**Rv1462 (Iron-sulfur cluster assembly SufBD family protein Rv1462), Mycobacterium tuberculosis**

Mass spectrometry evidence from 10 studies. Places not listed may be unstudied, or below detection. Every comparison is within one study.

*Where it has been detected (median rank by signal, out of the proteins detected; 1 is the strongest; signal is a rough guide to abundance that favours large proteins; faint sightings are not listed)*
- cultured cells; no. 1200 of 2100 (9 studies, middle half 1100 to 1300)

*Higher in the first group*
- Mycobacterium tuberculosis H37Rv cultured in Middlebrook 7H9 broth | DETA/NO (20 h) vs untreated | 3.1-fold (n=3)
- Mycobacterium tuberculosis H37Rv cultures in Sauton's medium | zinc-limited vs zinc-replete medium | 3.1-fold (n=3)